**Gallus gallus GNS N-acetylglucosamine-6-sulfatase [F1NI04]**

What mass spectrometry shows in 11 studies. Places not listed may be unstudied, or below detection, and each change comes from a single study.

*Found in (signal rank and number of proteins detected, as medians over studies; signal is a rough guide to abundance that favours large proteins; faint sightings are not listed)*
* bursa of Fabricius (Gallus gallus with Reticuloendotheliosis virus): no. 660 of 5600 (1 study)
* midbrain: no. 980 of 5800 (1 study)
* embryonic fibroblasts: no. 1100 of 2300 (1 study)
* liver: no. 1700 of 5300 (1 study)
* brain: no. 2500 of 6300 (1 study)
* DT40 cells: no. 2300 of 5100 (2 studies, 1700 to 2900)
* chondrogenic micromass culture: no. 2600 of 5900 (1 study)

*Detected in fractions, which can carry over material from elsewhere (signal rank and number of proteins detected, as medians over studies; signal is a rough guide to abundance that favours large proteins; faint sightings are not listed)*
* egg yolk, extracellular vesicles: no. 92 of 490 (1 study)

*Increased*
* day 15 vs day 1 of chondrogenic culture, in chondrogenic micromass cultures from chicken embryonic limb bud chondroprogenitor cells: 5.3× (n=3)
* day 6 vs day 1 of chondrogenic culture, in chondrogenic micromass cultures from chicken embryonic limb bud chondroprogenitor cells: 3.9× (n=3)

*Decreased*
* resilient vs susceptible birds, 48 h after H7N1 HPAIV infection, in blood plasma of Ross 308 broiler chickens: quantified only in susceptible 48 h (n=2)

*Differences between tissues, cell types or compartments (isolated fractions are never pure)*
* migrasomes (collagen) vs cell body, in Gallus gallus embryo cells: 2.1× higher (n=3)
* migrasomes (trypsin) vs cell body, in Gallus gallus embryo cells: 2.6× higher (n=2)